Title: Probable aldehyde dehydrogenase (Rv0458), Mycobacterium tuberculosis

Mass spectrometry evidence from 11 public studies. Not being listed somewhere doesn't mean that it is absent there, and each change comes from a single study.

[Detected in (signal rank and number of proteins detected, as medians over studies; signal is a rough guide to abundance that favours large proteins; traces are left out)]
  cultured cells  no. 560 of 2000 (11 studies, middle half 360 to 660)

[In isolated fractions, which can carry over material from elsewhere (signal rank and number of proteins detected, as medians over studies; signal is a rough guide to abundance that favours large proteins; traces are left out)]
  cultured cells, culture medium  no. 160 of 780 (1 study)

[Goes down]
  zinc-limited vs zinc-replete medium — Mycobacterium tuberculosis H37Rv cultures in Sauton's medium — 3.5x (n=3)
  corramycin (0.125x MIC, 5 d) vs DMSO — Mycobacterium tuberculosis H37Ra cells grown in 7H9 medium with OADC — 2.8x (n=4)
  streptomycin and telaprevir vs streptomycin alone — culture supernatant of Mycobacterium tuberculosis — 1.6x (n=3)